# Pseudomonas aeruginosa DNA polymerase I (polA)

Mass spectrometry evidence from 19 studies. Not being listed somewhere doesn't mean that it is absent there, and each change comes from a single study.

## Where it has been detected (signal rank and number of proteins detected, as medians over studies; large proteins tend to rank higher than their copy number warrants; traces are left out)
- cultured cells (Pseudomonas aeruginosa with Pseudomonas phage WCHPA-P1)	#300 of 3400 (1 study)
- cultured cells (Pseudomonas aeruginosa with Pseudomonas phage phiKZ)	#340 of 3000 (2 studies, 280 to 400)
- cultured cells	#670 of 2700 (16 studies, middle half 490 to 840)
- intracellular in epithelial cells (Pseudomonas aeruginosa with Homo sapiens)	#1500 of 4200 (1 study)

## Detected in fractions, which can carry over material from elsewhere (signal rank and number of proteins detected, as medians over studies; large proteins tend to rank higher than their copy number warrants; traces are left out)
- cultured cells, cell surface	#270 of 930 (1 study)